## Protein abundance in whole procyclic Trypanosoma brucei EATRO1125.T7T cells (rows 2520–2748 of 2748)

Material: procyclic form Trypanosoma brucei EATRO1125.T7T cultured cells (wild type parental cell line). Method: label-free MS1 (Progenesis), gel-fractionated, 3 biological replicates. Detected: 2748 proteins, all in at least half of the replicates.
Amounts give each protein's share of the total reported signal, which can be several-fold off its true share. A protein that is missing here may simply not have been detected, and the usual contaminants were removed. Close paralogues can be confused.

Tb927.10.8210:mRNA-p1: 2.3 ppm; Tb927.1.3410.1:mRNA-p1 (hypothetical protein, conserved): 2.3 ppm; Tb927.11.840.2-p1 (sodium/hydrogen exchanger, putative): 2.2 ppm; Tb927.5.2130:mRNA-p1 (Lariat debranching enzyme, C-terminal domain containing protein, putative): 2.2 ppm; Tb927.7.1980:mRNA-p1 (retrotransposon hot spot protein 7 (RHS7), putative): 2.2 ppm; Tb927.11.15940:mRNA-p1 (hypothetical protein, conserved): 2.2 ppm; Tb927.5.2090:mRNA-p1 (kinesin, putative): 2.2 ppm; Tb927.8.4190:mRNA-p1 (hypothetical protein, conserved): 2.2 ppm; Tb927.9.2620:mRNA-p1 (Domain of unknown function (DUF4460), putative): 2.2 ppm; Tb927.7.5570:mRNA-p1 (cell cycle associated protein MOB1-A): 2.2 ppm; Tb927.10.11270:mRNA-p1 (RNA-binding protein, putative): 2.2 ppm; Tb927.10.3330:mRNA-p1 (DDRGK domain containing protein, putative): 2.2 ppm; Tb927.11.11920:mRNA-p1 (molybdenum cofactor biosynthesis protein, putative): 2.2 ppm.
Tb927.10.9700:mRNA-p1 (Flagellum attachment zone protein 22): 2.2 ppm; Tb927.10.11510:mRNA-p1 (hypothetical protein, conserved): 2.2 ppm; Tb927.11.7212:mRNA-p1 (NADH-ubiquinone oxidoreductase complex I subunit, putative): 2.2 ppm; Tb927.10.6820:mRNA-p1 (hypothetical protein, conserved): 2.2 ppm; Tb927.7.7140:mRNA-p1 (Vta1 like, putative): 2.2 ppm; Tb927.4.4310:mRNA-p1 (Nucleoporin NUP64): 2.2 ppm; Tb927.9.12900:mRNA-p1 (RNA polymerase-associated protein LEO1, putative): 2.1 ppm; Tb927.10.13960:mRNA-p1 (paralyzed flagella protein 20): 2.1 ppm; Tb927.10.8240:mRNA-p1 (hypothetical protein, conserved): 2.1 ppm; Tb927.10.2780:mRNA-p1 (DNA-directed RNA polymerase III subunit C1): 2.1 ppm; Tb927.10.7620:mRNA-p1 (mitochondrial ATP-dependent zinc metallopeptidase, putative): 2.1 ppm; Tb927.4.5130:mRNA-p1 (KH domain/Domain of unknown function (DUF1771)/Smr domain containing protein, putative): 2.1 ppm; Tb927.11.11120:mRNA-p1 (hypothetical protein, conserved): 2.1 ppm.
Tb927.2.5650:mRNA-p1 (hypothetical protein, conserved): 2.1 ppm; Tb927.10.1620:mRNA-p1 (phosphoserine/threonine/tyrosine-binding protein, putative): 2.1 ppm; Tb927.5.2770:mRNA-p1 (SET domain containing protein, putative): 2.1 ppm; Tb927.2.1860:mRNA-p1 (RNA editing mediator complex protein 2): 2 ppm; Tb927.11.4330:mRNA-p1 (hypothetical protein, conserved): 2 ppm; Tb927.7.7230:mRNA-p1 (nitroreductase): 2 ppm; Tb927.10.6780:mRNA-p1 (vacuolar protein sorting-associated protein 45, putative): 2 ppm; Tb927.7.3160:mRNA-p1 (Cytoplasmic dynein 1 heavy chain (DYNC1H1), putative): 2 ppm; Tb927.11.15860:mRNA-p1 (L-Lysine transport protein, putative): 2 ppm; Tb927.8.4890:mRNA-p1 (pol-associated gene 1): 2 ppm; Tb927.10.5130:mRNA-p1 (Protein C21orf2 homolog, putative): 2 ppm; Tb927.8.5290:mRNA-p1 (WW domain containing protein, putative): 2 ppm; Tb927.8.610:mRNA-p1 (hypothetical protein, conserved): 2 ppm.
Tb927.9.9080:mRNA-p1 (Present in the outer mitochondrial membrane proteome 5): 2 ppm; Tb927.9.9750:mRNA-p1 (membrane- trafficking protein, putative): 2 ppm; Tb927.11.6600:mRNA-p1 (conserved protein, unknown function): 2 ppm; Tb927.10.1280:mRNA-p1 (Domain of unknown function (DUF4499), putative): 1.9 ppm; Tb927.6.1610:mRNA-p1 (ribosomal RNA adenine dimethylase family protein, conserved): 1.9 ppm; Tb927.10.5790:mRNA-p1 (hypothetical protein, conserved): 1.9 ppm; Tb927.5.740:mRNA-p1 (hypothetical protein, conserved): 1.9 ppm; Tb927.11.1250:mRNA-p1 (Mitochondrial SSU ribosomal protein, putative): 1.9 ppm; Tb927.8.5060:mRNA-p1 (ADP-ribosylation factor-like protein 6): 1.9 ppm; Tb927.10.14160:mRNA-p1 (Aquaglyceroporin 3): 1.9 ppm; Tb927.9.13030:mRNA-p1 (QA-SNARE protein putative): 1.9 ppm; Tb927.11.4000:mRNA-p1 (hypothetical protein, conserved): 1.8 ppm; Tb927.2.2190:mRNA-p1 (histone deacetylase 3): 1.8 ppm.
Tb927.4.1340:mRNA-p1 (Cleavage and polyadenylation specificity factor subunit): 1.8 ppm; Tb927.9.12880:mRNA-p1 (STE20-like serine/threonine-protein kinase 2, putative): 1.8 ppm; Tb927.10.15740:mRNA-p1 (hypothetical protein, conserved): 1.8 ppm; Tb927.10.11800:mRNA-p1 (Axonemal inner arm dynein light chain, putative): 1.8 ppm; Tb927.9.9740:mRNA-p1 (AMP deaminase, putative): 1.8 ppm; Tb927.10.11150:mRNA-p1 (hypothetical protein, conserved): 1.8 ppm; Tb927.4.770:mRNA-p1 (ubiquitin-protein ligase, putative): 1.8 ppm; Tb927.8.560:mRNA-p1 (hypothetical protein, conserved): 1.7 ppm; Tb927.2.2180:mRNA-p1 (ribosomal RNA processing protein 41B): 1.7 ppm; Tb927.8.3840:mRNA-p1 (hypothetical protein, conserved): 1.7 ppm; Tb927.4.4730:mRNA-p1 (amino acid transporter, putative): 1.7 ppm; Tb927.7.5660:mRNA-p1 (Outer dynein arm docking complex protein 2, putative): 1.7 ppm; Tb927.9.1610:mRNA-p1 (CDP-diacylglycerol--inositol 3-phosphatidyltransferase, putative): 1.7 ppm.
Tb927.3.1980:mRNA-p1 (hypothetical protein, conserved): 1.7 ppm; Tb927.10.13860:mRNA-p1 (GPI-anchor transamidase subunit 8 (GPI8)): 1.7 ppm; Tb927.11.16400:mRNA-p1 (kinetoplast-associated protein 3, putative): 1.7 ppm; Tb927.5.840:mRNA-p1 (Nucleolar protein 111): 1.7 ppm; Tb927.9.12090:mRNA-p1 (Putative death-receptor fusion protein (DUF2428), putative): 1.7 ppm; Tb927.3.4140:mRNA-p1 (hypothetical protein, conserved): 1.7 ppm; Tb927.8.6770:mRNA-p1 (WD domain, G-beta repeat, putative): 1.6 ppm; Tb927.7.7440:mRNA-p1 (hypothetical protein, conserved): 1.6 ppm; Tb927.5.330:mRNA-p1 (receptor-type adenylate cyclase GRESAG 4, putative): 1.6 ppm; Tb11.02.5390 (Guide RNA binding complex protein 4): 1.6 ppm; Tb927.7.3750:mRNA-p1 (TFIIF-stimulated CTD phosphatase, putative): 1.6 ppm; Tb927.9.4360:mRNA-p1 (RNA-editing ligase 1, mitochondrial): 1.6 ppm; Tb927.10.3860:mRNA-p1 (SNF-7-like protein, putative): 1.6 ppm.
Tb927.11.14490:mRNA-p1 (RNA polymerase subunit, putative): 1.6 ppm; Tb927.9.2030:mRNA-p1 (Orc1-like protein): 1.6 ppm; Tb927.2.2090:mRNA-p1 (SUMO-interacting motif-containing protein): 1.6 ppm; Tb927.8.5650:mRNA-p1 (hypothetical protein, conserved): 1.6 ppm; Tb927.10.7550.1:mRNA-p1 (hypothetical protein, conserved): 1.6 ppm; Tb927.10.4700:mRNA-p1 (dolicholphosphate-mannose synthase, putative): 1.5 ppm; Tb927.7.820:mRNA-p1 (dynein arm light chain, axonemal, putative): 1.5 ppm; TB927.1.1700 (AATF protein, putative): 1.5 ppm; Tb927.9.6910:mRNA-p1 (hypothetical protein, conserved): 1.5 ppm; Tb927.8.940:mRNA-p1 (Flagella connector protein 1): 1.5 ppm; TB927.1.2730 (conserved protein, unknown function): 1.5 ppm; Tb927.7.4020:mRNA-p1 (protein phosphatase 2C, putative): 1.5 ppm; Tb927.11.13820:mRNA-p1 (hypothetical protein, conserved): 1.5 ppm.
Tb927.10.12290:mRNA-p1 (UDP-Gal or UDP-GlcNAc-dependent glycosyltransferase, putative): 1.5 ppm; Tb927.8.8340:mRNA-p1 (CRAL/TRIO domain containing protein, putative): 1.4 ppm; Tb927.7.760:mRNA-p1 (hypothetical protein, conserved): 1.4 ppm; Tb927.11.8430:mRNA-p1 (hypothetical protein, conserved): 1.4 ppm; Tb927.10.9240:mRNA-p1 (Tir chaperone protein (CesT) family, putative): 1.4 ppm; Tb927.7.6340:mRNA-p1 (hypothetical protein, conserved): 1.4 ppm; Tb10.v4.0041 (PUB domain containing protein, putative): 1.4 ppm; Tb927.7.2160:mRNA-p1 (hypothetical protein, conserved): 1.4 ppm; Tb927.3.5090:mRNA-p1 (tryparedoxin 2, putative): 1.4 ppm; TB927.1.1730 (Polyadenylation mediator complex protein PAMC1, putative): 1.4 ppm; Tb927.4.130:pseudogenic_transcript-p1 (receptor-type adenylate cyclase GRESAG 4, pseudogene, putative): 1.4 ppm; Tb927.10.15850:mRNA-p1 (Peroxisome biogenesis factor 12): 1.3 ppm; Tb927.11.15350:mRNA-p1 (RNA-binding protein, putative): 1.3 ppm.
Tb927.8.3310:mRNA-p1 (Elongator-like Protein 3b): 1.3 ppm; Tb927.8.1720:mRNA-p1 (phosphatidylglycerolphosphate synthase, mitochondrial): 1.3 ppm; Tb927.11.14080:mRNA-p1 (cyclin 2): 1.3 ppm; Tb927.8.620:mRNA-p1: 1.3 ppm; Tb927.10.9360:mRNA-p1 (L-2-hydroxyglutarate dehydrogenase, mitochondrial, putative): 1.3 ppm; Tb927.8.1290:mRNA-p1 (SUMO-interacting motif-containing protein): 1.3 ppm; Tb927.3.2210:mRNA-p1 (KIF-1 binding protein C terminal, putative): 1.3 ppm; Tb927.5.1690:mRNA-p1 (hypothetical protein, conserved): 1.3 ppm; Tb927.9.3820:mRNA-p1 (syntaxin, putative): 1.3 ppm; Tb927.9.6370:mRNA-p1 (hypothetical protein, conserved): 1.3 ppm; Tb927.7.1330:mRNA-p1 (hypothetical protein, conserved): 1.3 ppm; TB927.1.4280 (PDZ domain-containing protein): 1.3 ppm; Tb927.7.4940:mRNA-p1 (serine peptidase, clan SC, family S9A-like protein): 1.3 ppm.
Tb927.4.1170:mRNA-p1 (ankyrin, putative): 1.2 ppm; Tb927.8.5400:mRNA-p1 (hypothetical protein, conserved): 1.2 ppm; Tb927.5.285b (receptor-type adenylate cyclase GRESAG 4, putative): 1.2 ppm; Tb927.11.3130:mRNA-p1 (glycosomal transporter (GAT2)): 1.2 ppm; Tb927.8.5660:mRNA-p1 (hypothetical protein, conserved): 1.2 ppm; Tb927.10.7730:mRNA-p1 (Domain of unknown function (DUF4496), putative): 1.2 ppm; Tb927.10.6360:mRNA-p1 (FAZ-tip-localizing protein required for cytokinesis): 1.2 ppm; Tb927.11.12640:mRNA-p1 (PH domain containing protein, putative): 1.2 ppm; Tb927.6.4040:mRNA-p1 (mitochondrial ribosomal protein L28): 1.2 ppm; Tb927.11.13210:mRNA-p1 (hypothetical protein, conserved): 1.2 ppm; Tb927.7.6470:mRNA-p1 (metallo-peptidase, Clan MK, Family M67): 1.2 ppm; Tb927.9.12160:mRNA-p1 (hypothetical protein, conserved): 1.2 ppm; Tb927.9.6880:mRNA-p1 (cAMP-specific phosphodiesterase, putative): 1.1 ppm.
Tb927.4.4050:mRNA-p1 (glycosomal transporter (GAT1)): 1.1 ppm; Tb927.6.3680:mRNA-p1 (Present in the outer mitochondrial membrane proteome 31): 1.1 ppm; Tb927.7.3950:mRNA-p1 (RNA-editing 3' terminal uridylyl transferase 1): 1.1 ppm; Tb927.9.14570:mRNA-p1 (leucine-rich repeat protein (LRRP), putative): 1.1 ppm; Tb927.2.3480:mRNA-p1 (transcription elongation factor s-II, putative): 1.1 ppm; Tb927.11.10300:mRNA-p1 (hypothetical protein, conserved): 1.1 ppm; Tb927.10.340:mRNA-p1 (mitochondrial structure specific endonuclease I (SSE-1), putative): 1.1 ppm; Tb927.2.3880:mRNA-p1 (heterogeneous nuclear ribonucleoproteins F/H homologue): 1.1 ppm; Tb927.11.7930:mRNA-p1 (RNA polymerase B subunit RPB8, putative): 1.1 ppm; Tb927.11.3700.1:mRNA-p1 (Uncharacterised ACR, YagE family COG1723, putative, unspecified product): 1.1 ppm; Tb927.11.13220:mRNA-p1 (phospholipid:diacylglycerol acyltransferase-like protein): 1.1 ppm; Tb927.6.630:mRNA-p1 (hypothetical protein, conserved): 1.1 ppm; Tb927.5.4470:mRNA-p1 (hypothetical protein, conserved): 1 ppm.
Tb927.8.3460:mRNA-p1 (Ring finger domain containing protein, putative): 1 ppm; Tb927.10.2550:mRNA-p1 (malate dehydrogenase-related): 1 ppm; Tb927.11.1750:mRNA-p1 (hypothetical protein, conserved): 1 ppm; Tb927.1.1330 (Mitochondrial Editosome-like Complex TUTase): 1 ppm; Tb927.7.940:mRNA-p1 (protein kinase C substrate protein, heavy chain, putative): 0.99 ppm; Tb927.8.5970:mRNA-p1 (Cullin 5, putative): 0.98 ppm; Tb927.5.2180:mRNA-p1 (hypothetical protein, conserved): 0.98 ppm; Tb927.3.1970:mRNA-p1 (phosphopantothenoylcysteine synthetase, putative): 0.97 ppm; Tb927.2.3440:mRNA-p1 (cysteine peptidase, Clan CA, family C51, putative): 0.97 ppm; Tb927.10.12720:mRNA-p1: 0.97 ppm; Tb927.11.2630:mRNA-p1 (diphthamide biosynthesis enzyme Dph1/Dph2 domain containing protein, putative): 0.97 ppm; Tb927.5.4120:mRNA-p1 (LSU ribosomal protein, mitochondrial, putative): 0.96 ppm; Tb927.4.2500:mRNA-p1 (eukaryotic translation initiation factor 2-alpha kinase 2): 0.96 ppm.
Tb927.10.2650:mRNA-p1 (hypothetical protein, conserved): 0.96 ppm; Tb927.7.4990:mRNA-p1 (hypothetical protein, conserved): 0.95 ppm; Tb927.4.4470:mRNA-p1 (adenylyl cyclase): 0.93 ppm; Tb927.11.16470:mRNA-p1 (SUMO-interacting motif-containing protein): 0.93 ppm; Tb927.10.11890:mRNA-p1 (hypothetical protein, conserved): 0.93 ppm; Tb927.11.620:mRNA-p1 (Regulatory-associated protein of TOR1): 0.88 ppm; Tb927.8.730:mRNA-p1 (nucleolar RNA-binding protein, putative): 0.88 ppm; Tb927.11.810:mRNA-p1 (hypothetical protein, conserved): 0.86 ppm; Tb927.4.4370.2:mRNA-p1 (hypothetical protein, conserved): 0.85 ppm; Tb927.8.2300:mRNA-p1 (hypothetical protein, conserved): 0.84 ppm; Tb927.11.14890:mRNA-p1 (DNA polymerase alpha/epsilon subunit B, putative): 0.83 ppm; Tb927.10.3810:mRNA-p1 (Nucleoporin NUP65): 0.83 ppm; Tb927.10.11590:mRNA-p1 (nicotinate phosphoribosyltransferase, putative): 0.83 ppm.
Tb927.11.1380:mRNA-p1 (Right handed beta helix region/Periplasmic copper-binding protein (NosD), putative): 0.82 ppm; Tb927.9.1510:mRNA-p1 (D-ala D-ala ligase C-terminus/SET domain containing protein, putative): 0.81 ppm; Tb927.10.12940:mRNA-p1 (predicted zinc finger protein): 0.8 ppm; Tb11.v5.0422.1-p1 (SET domain containing protein, putative): 0.79 ppm; Tb927.10.5400:mRNA-p1 (hypothetical protein, conserved): 0.78 ppm; Tb11.v5.0294.1-p1 (retrotransposon hot spot (RHS) protein, putative): 0.78 ppm; TB927.1.1720 (cyclophilin 15, putative): 0.78 ppm; Tb927.9.13010:mRNA-p1 (50S ribosome-binding GTPase, putative): 0.77 ppm; Tb927.4.1970:mRNA-p1 (Domain of unknown function DUF21, putative): 0.77 ppm; Tb927.10.7920:mRNA-p1 (hypothetical protein, conserved): 0.76 ppm; Tb927.11.13890:mRNA-p1 (AKAP7 2'5' RNA ligase-like domain containing protein, putative): 0.75 ppm; Tb927.11.6920:mRNA-p1 (hypothetical protein, conserved): 0.74 ppm; Tb927.8.5370:mRNA-p1 (hypothetical protein, conserved): 0.73 ppm.
Tb11.01.1680.v5.1-p1 (polyubiquitin, putative): 0.71 ppm; Tb927.6.2220:mRNA-p1 (hypothetical protein, conserved): 0.71 ppm; Tb927.6.3820:mRNA-p1 (hypothetical protein, conserved): 0.69 ppm; Tb927.7.5140:mRNA-p1 (hypothetical protein, conserved): 0.68 ppm; Tb927.10.970:mRNA-p1 (Tetratricopeptide repeat, putative): 0.66 ppm; TB927.1.1540 (Tubulin/FtsZ family, putative): 0.66 ppm; Tb927.11.6670:mRNA-p1 (hypothetical protein, conserved): 0.65 ppm; TB927.1.3270 (BRO1 domain-containing protein): 0.64 ppm; Tb927.10.2790:mRNA-p1 (Conserved oligomeric complex COG6, putative): 0.63 ppm; Tb927.10.13550:mRNA-p1 (hypothetical protein, conserved): 0.62 ppm; Tb927.11.6100:mRNA-p1 (hypothetical protein, conserved): 0.59 ppm; Tb927.10.6290:mRNA-p1 (ATP-dependent DEAD/H RNA helicase, putative): 0.57 ppm; Tb927.10.13490:mRNA-p1 (CAMK/CAMKL family protein kinase, putative): 0.57 ppm.
Tb927.3.2170:mRNA-p1 (translation elongation factor EF-2, putative): 0.56 ppm; Tb927.9.3410:mRNA-p1 (hypothetical protein, conserved): 0.55 ppm; Tb927.7.3060:mRNA-p1 (Tripartite Attachment Complex Protein 42): 0.54 ppm; Tb927.10.8110:mRNA-p1 (Protein of unknown function (DUF2453), putative): 0.54 ppm; Tb927.11.17090.1-p1 (variant surface glycoprotein (VSG), putative (pseudogene)): 0.53 ppm; Tb927.11.2750:mRNA-p1 (Present in the outer mitochondrial membrane proteome 12): 0.53 ppm; Tb11.v5.0999.1-p1 (Domain of Unknown Function (DUF1042), putative): 0.52 ppm; Tb927.3.1940:mRNA-p1 (TLP18.3, Psb32 and MOLO-1 founding proteins of phosphatase, putative): 0.51 ppm; Tb927.7.5850:mRNA-p1 (hypothetical protein, conserved): 0.5 ppm; Tb927.9.11150:mRNA-p1 (hypothetical protein, conserved): 0.5 ppm; Tb927.8.3410:mRNA-p1 (Inositol hexakisphosphate, putative): 0.48 ppm; Tb927.2.4870:mRNA-p1 (kinetoplastid-specific dual specificity phosphatase, putative): 0.47 ppm; Tb927.3.2475:mRNA-p1 (hypothetical protein): 0.46 ppm.
Tb927.10.14220:mRNA-p1 (hypothetical protein, conserved): 0.46 ppm; Tb927.11.2330:mRNA-p1 (molybdopterin synthase sulphurylase protein, putative): 0.42 ppm; Tb927.11.6660:mRNA-p1 (Tex-like protein N-terminal domain/Helix-hairpin-helix motif containing protein, putative): 0.41 ppm; Tb927.9.10440:mRNA-p1 (DNA polymerase epsilon catalytic subunit, putative): 0.4 ppm; Tb927.11.10120:mRNA-p1 (hypothetical protein, conserved): 0.39 ppm; Tb927.9.5650:mRNA-p1 (E2-like ubiquitin-conjugation enzyme, putative): 0.37 ppm; Tb927.10.5990:mRNA-p1 (Centrosomal protein of 57 kDa, putative): 0.36 ppm; Tb927.11.9800:mRNA-p1 (hypothetical protein, conserved): 0.35 ppm; Tb927.7.2650:mRNA-p1 (hypothetical protein, conserved): 0.33 ppm; Tb927.4.3920:mRNA-p1 (CRAL/TRIO domain containing protein, putative): 0.33 ppm; Tb09.v4.0013 (retrotransposon hot spot (RHS) protein, putative): 0.32 ppm; Tb927.10.10090:mRNA-p1 (Component of motile flagella 14): 0.3 ppm; Tb927.9.12480:mRNA-p1 (dynein light chain type 1, putative): 0.29 ppm.
Tb927.6.4550:mRNA-p1 (hypothetical protein, conserved): 0.24 ppm; Tb927.8.7990:mRNA-p1 (Thioredoxin-like/Protein of unknown function (DUF3638)/Protein of unknown function (DUF3645), putative): 0.2 ppm; Tb927.10.3920:mRNA-p1 (hypothetical protein, conserved): 0.2 ppm; Tb927.10.10120:mRNA-p1 (hypothetical protein, conserved): 0.19 ppm; Tb927.7.5600:mRNA-p1 (leucine-rich repeat protein (LRRP), putative): 0.12 ppm; Tb927.10.6160:mRNA-p1 (Sec34-like family, putative): 0.073 ppm; Tb927.6.1390:mRNA-p1 (Trypanosomal VSG domain containing protein, putative): 0.062 ppm; Tb927.5.3720:mRNA-p1 (hypothetical protein, conserved): 0.056 ppm.